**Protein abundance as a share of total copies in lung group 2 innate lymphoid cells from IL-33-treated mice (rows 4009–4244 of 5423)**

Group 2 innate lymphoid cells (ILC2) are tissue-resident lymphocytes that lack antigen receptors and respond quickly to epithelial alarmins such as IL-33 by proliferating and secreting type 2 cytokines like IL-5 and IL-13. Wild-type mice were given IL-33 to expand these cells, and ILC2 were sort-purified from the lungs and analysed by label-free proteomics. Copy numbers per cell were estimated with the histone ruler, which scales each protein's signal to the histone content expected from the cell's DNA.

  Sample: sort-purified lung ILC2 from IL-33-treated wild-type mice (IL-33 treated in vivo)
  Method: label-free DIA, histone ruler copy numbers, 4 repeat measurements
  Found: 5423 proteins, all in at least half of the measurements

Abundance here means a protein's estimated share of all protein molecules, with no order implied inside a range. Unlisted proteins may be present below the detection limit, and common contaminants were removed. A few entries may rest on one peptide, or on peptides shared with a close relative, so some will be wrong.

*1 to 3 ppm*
Alpha- and gamma-adaptin-binding protein p34 (Aagab); Monoacylglycerol lipase ABHD6 (Abhd6); BRCA1-A complex subunit Abraxas 1 (Abraxas1); Actin-related protein 5 (Actr5); Aldehyde dehydrogenase X, mitochondrial (Aldh1b1); Dol-P-Glc:Glc(2)Man(9)GlcNAc(2)-PP-Dol alpha-1,2-glucosyltransferase (Alg10b); Probable RNA/DNA demethylase ALKBH6 (Alkbh6); Ankyrin repeat and KH domain-containing 1 (Ankhd1); Anoctamin-10 (Ano10); Anthrax toxin receptor 2 (Antxr2); Brefeldin A-inhibited guanine nucleotide-exchange protein 2 (Arfgef2); Activating signal cointegrator 1 complex subunit 3 (Ascc3); Ubiquitin-like protein ATG12 (Atg12); Phospholipid-transporting ATPase IF (Atp11b); V-type proton ATPase 116 kDa subunit a 2 (Atp6v0a2); Ataxin-3 (Atxn3); BAG family molecular chaperone regulator 2 (Bag2).
BET1-like protein (Bet1l); Biogenesis of lysosome-related organelles complex 1 subunit 1 (Bloc1s1); Flavin reductase (NADPH) (Blvrb); Bromodomain-containing protein 3 (Brd3); Cyclin-dependent kinase 12 (Cdk12); Centrosomal protein of 97 kDa (Cep97); Ceramide synthase 5 (Cers5); Chromatin assembly factor 1 subunit B (Chaf1b); MICOS complex subunit Mic25 (Chchd6); Chromodomain-helicase-DNA-binding protein 1 (Chd1); Charged multivesicular body protein 2b (Chmp2b); Protein CIP2A (Cip2a); CLIP-associating protein 1 (Clasp1); Metal transporter CNNM2 (Cnnm2); CCR4-NOT transcription complex subunit 11 (Cnot11); CCR4-NOT transcription complex subunit 6-like (Cnot6l); Centriolin (Cntrl).
Conserved oligomeric Golgi complex subunit 3 (Cog3); Conserved oligomeric Golgi complex subunit 5 (Cog5); Conserved oligomeric Golgi complex subunit 8 (Cog8); Coronin-2B (Coro2b); Protein CREG1 (Creg1); Cullin-4A (Cul4a); NADH-cytochrome b5 reductase 1 (Cyb5r1); Probable ATP-dependent RNA helicase DDX10 (Ddx10); Probable ATP-dependent RNA helicase DDX49 (Ddx49); DENN domain-containing protein 1C (Dennd1c); Dickkopf-related protein 3 (Dkk3); Dolichyldiphosphatase 1 (Dolpp1); Diphthine methyltransferase (Dph7); Cytoplasmic dynein 1 light intermediate chain 2 (Dync1li2); Evolutionarily conserved signaling intermediate in Toll pathway, mitochondrial (Ecsit); Histone-lysine N-methyltransferase EHMT2 (Ehmt2); Eukaryotic translation initiation factor 4E type 2 (Eif4e2).
Elongator complex protein 5 (Elp5); Beta-enolase (Eno3); General transcription and DNA repair factor IIH helicase subunit XPD (Ercc2); Exocyst complex component 6 (Exoc6); Nuclease EXOG, mitochondrial (Exog); Protein FAM234A (Fam234a); Ferredoxin-2, mitochondrial (Fdx2); FHF complex subunit HOOK interacting protein 2A (Fhip2a); Acidic fibroblast growth factor intracellular-binding protein (Fibp); Flt3-interacting zinc finger protein 1 (Fiz1); Alpha-(1,6)-fucosyltransferase (Fut8); Frataxin, mitochondrial (Fxn); RNA-binding protein FXR2 (Fxr2); FXYD domain-containing ion transport regulator 5 (Fxyd5); UAP56-interacting factor (Fyttd1); N-acetylgalactosamine-6-sulfatase (Galns); Galactose-1-phosphate uridylyltransferase (Galt).
ADP-ribosylation factor-binding protein GGA1 (Gga1); Gamma-glutamylaminecyclotransferase (Ggact); Gamma-glutamyl hydrolase (Ggh); GRB10-interacting GYF protein 2 (Gigyf2); GPN-loop GTPase 1 (Gpn1); Probable G-protein coupled receptor 132 (Gpr132); G-protein coupled receptor 68 (Gpr68); Glutathione S-transferase P 2 (Gstp2); General transcription factor IIH subunit 2 (Gtf2h2); Translation factor Guf1, mitochondrial (Guf1); Heparan-alpha-glucosaminide N-acetyltransferase (Hgsnat); HIRA-interacting protein 3 (Hirip3); HMG box domain-containing 4 (Hmgxb4); HCLS1-binding protein 3 (Hs1bp3); Heat shock 70 kDa protein 13 (Hspa13); Heat shock 70 kDa protein 1-like (Hspa1l); Zinc finger protein Helios (Ikzf2).
INO80 complex subunit C (Ino80c); Interferon regulatory factor 5 (Irf5); Integral membrane protein 2C (Itm2c); Junction plakoglobin (Jup); E3 ubiquitin-protein ligase KCMF1 (Kcmf1); Potassium voltage-gated channel subfamily A member 10 (Kcna10); ER lumen protein-retaining receptor 1 (Kdelr1); Lysine-specific demethylase 2A (Kdm2a); Kinesin light chain 2 (Klc2); Kynurenine--oxoglutarate transaminase 3 (Kyat3); La-related protein 4 (Larp4); Protein lin-7 homolog C (Lin7c/Lin7a); Lysosomal acid lipase/cholesteryl ester hydrolase (Lipa); Lipase maturation factor 1 (Lmf1); Lysophosphatidylcholine acyltransferase 2 (Lpcat2); T-lymphocyte surface antigen Ly-9 (Ly9); E3 ubiquitin-protein transferase MAEA (Maea).
Mitogen-activated protein kinase kinase kinase 7 (Map3k7); Mitogen-activated protein kinase 4 (Mapk4); Megakaryocyte-associated tyrosine-protein kinase (Matk); Protein max (Max); Germinal-center associated nuclear protein (Mcm3ap); Midasin (Mdn1); Mediator of RNA polymerase II transcription subunit 22 (Med22); Mediator of RNA polymerase II transcription subunit 27 (Med27); Alpha-1,6-mannosylglycoprotein 6-beta-N-acetylglucosaminyltransferase A (Mgat5); MIT domain-containing protein 1 (Mitd1); Protein AF-9 (Mllt3); Target of rapamycin complex subunit LST8 (Mlst8); Large ribosomal subunit protein mL42 (Mrpl42); Large ribosomal subunit protein mL52 (Mrpl52); Large ribosomal subunit protein mL54 (Mrpl54); Translation initiation factor IF-2, mitochondrial (Mtif2); Phosphatidylinositol-3-phosphate phosphatase MTMR7 (Mtmr7).
Alpha-N-acetylglucosaminidase (Naglu); Condensin-2 complex subunit D3 (Ncapd3); Nuclear factor of activated T-cells, cytoplasmic 1 (Nfatc1); Nuclear factor 1 C-type (Nfic); Protein Niban 2 (Niban2); Nischarin (Nisch); Diphosphoinositol polyphosphate phosphohydrolase 2 (Nudt4); Peroxisomal coenzyme A diphosphatase NUDT7 (Nudt7); Origin recognition complex subunit 2 (Orc2); Oxysterol-binding protein-related protein 11 (Osbpl11); Esterase OVCA2 (Ovca2); Mitochondrial inner membrane protein OXA1L (Oxa1l); Phosphoprotein associated with glycosphingolipid-enriched microdomains 1 (Pag1); Presenilin-associated rhomboid-like protein, mitochondrial (Parl); Protein mono-ADP-ribosyltransferase PARP10 (Parp10); Poly [ADP-ribose] polymerase 2 (Parp2); Probable proline--tRNA ligase, mitochondrial (Pars2).
Programmed cell death protein 2 (Pdcd2); Peroxisomal targeting signal 1 receptor (Pex5); Phosphoglycerate kinase 2 (Pgk2); PHD finger protein 14 (Phf14); Histone lysine demethylase PHF8 (Phf8); Phosphoinositide 3-kinase adapter protein 1 (Pik3ap1); Phosphatidylinositol 4,5-bisphosphate 3-kinase catalytic subunit gamma isoform (Pik3cg); PITH domain-containing protein 1 (Pithd1); Putative phospholipase B-like 2 (Plbd2); Inactive phospholipase C-like protein 1 (Plcl1); DNA-directed RNA polymerase I subunit RPA1 (Polr1a); POU domain, class 2, transcription factor 1 (Pou2f1); Protein phosphatase 1F (Ppm1f); PRKR-interacting protein 1 (Prkrip1); Phosphoribosyl pyrophosphate synthetase 1-like 1 (Prps1l1); Protein PRRC2A (Prrc2a); Phosphatidylserine synthase 1 (Ptdss1).
tRNA pseudouridine synthase-like 1 (Pusl1); PWWP domain-containing DNA repair factor 3A (Pwwp3a); Ras-related protein Rab-24 (Rab24); Ras-related protein Rab-6B (Rab6b); Probable RNA-binding protein 19 (Rbm19); RNA-binding protein 33 (Rbm33); RNA-binding protein 34 (Rbm34); CAAX prenyl protease 2 (Rce1); Receptor expression-enhancing protein 3 (Reep3); Ras and Rab interactor 3 (Rin3); Regulator of microtubule dynamics protein 2 (Rmdn2); Ribonuclease T2-A (Rnaset2a/Rnaset2b); E3 ubiquitin ligase Rnf121 (Rnf121); E3 ubiquitin-protein ligase RNF31 (Rnf31); Rho-associated protein kinase 2 (Rock2); RWD domain-containing protein 4 (Rwdd4); Sec1 family domain-containing protein 2 (Scfd2).
N-terminal kinase-like protein (Scyl1); Stromal cell-derived factor 2 (Sdf2); Sentrin-specific protease 1 (Senp1); Sideroflexin-2 (Sfxn2); SH2 domain-containing protein 1A (Sh2d1a); Paired amphipathic helix protein Sin3b (Sin3b); NAD-dependent protein deacylase sirtuin-5, mitochondrial (Sirt5); Src-like-adapter (Sla); SLAIN motif-containing protein 2 (Slain2); Solute carrier family 35 member B1 (Slc35b1); Zinc transporter ZIP11 (Slc39a11); Choline transporter-like protein 2 (Slc44a2); Probable RNA polymerase II nuclear localization protein SLC7A6OS (Slc7a6os); Pre-mRNA-splicing factor SLU7 (Slu7); Small integral membrane protein 11 (Smim11); Sorting nexin-20 (Snx20); C-Jun-amino-terminal kinase-interacting protein 4 (Spag9).
Signal peptide peptidase-like 2A (Sppl2a); S1 RNA-binding domain-containing protein 1 (Srbd1); SLIT-ROBO Rho GTPase-activating protein 2 (Srgap2); Type 2 lactosamine alpha-2,3-sialyltransferase (St3gal6); STAM-binding protein (Stambp); Syntaxin-binding protein 5 (Stxbp5); SUN domain-containing protein 1 (Sun1); STAGA complex 65 subunit gamma (Supt7l); Surfeit locus protein 2 (Surf2); Synaptotagmin-like protein 2 (Sytl2); TGF-beta-activated kinase 1 and MAP3K7-binding protein 1 (Tab1); Transforming acidic coiled-coil-containing protein 1 (Tacc1); Transcriptional adaptor 2B (Tada2b); Transcription initiation factor TFIID subunit 5 (Taf5); Transmembrane anterior posterior transformation protein 1 (Tapt1); F-box-like/WD repeat-containing protein TBL1X (Tbl1x); Tyrosyl-DNA phosphodiesterase 1 (Tdp1).
Transcription factor Dp-1 (Tfdp1); Tight junction protein 2 (Tjp2); Serine/threonine-protein kinase tousled-like 1 (Tlk1); Traf2 and NCK-interacting protein kinase (Tnik); Torsin-2A (Tor2a); Tetraspanin-14 (Tspan14); Pre-rRNA-processing protein TSR2 homolog (Tsr2); Tetratricopeptide repeat protein 5 (Ttc5); Speckle targeted PIP5K1A-regulated poly(A) polymerase (Tut1); Ubiquitin/ISG15-conjugating enzyme E2 L6 (Ube2l6); Ubiquitin-protein ligase E3C (Ube3c); Ubiquitin-like domain-containing CTD phosphatase 1 (Ublcp1); E3 ubiquitin-protein ligase UBR2 (Ubr2); UBX domain-containing protein 6 (Ubxn6); Ubiquitin carboxyl-terminal hydrolase isozyme L1 (Uchl1); UPF3 regulator of nonsense transcripts homolog B (yeast) (Upf3b); Ubiquitin carboxyl-terminal hydrolase 24 (Usp24).
Ubiquitin carboxyl-terminal hydrolase 48 (Usp48); Spermatogenesis-defective protein 39 homolog (Vipas39); Vacuolar protein sorting-associated protein 16 homolog (Vps16); Vacuolar protein sorting-associated protein 33A (Vps33a); Vacuolar protein sorting-associated protein 4A (Vps4a); Integrator complex assembly factor WDR73 (Wdr73); Exportin-6 (Xpo6); YY1-associated factor 2 (Yaf2); Splicing factor YJU2 (Yju2); Protein yippee-like 5 (Ypel5); YTH domain-containing protein 1 (Ythdc1); Zinc finger and BTB domain-containing 2 (Zbtb2); AN1-type zinc finger protein 1 (Zfand1); AN1-type zinc finger protein 2B (Zfand2b); Zinc finger protein-like 1 (Zfpl1).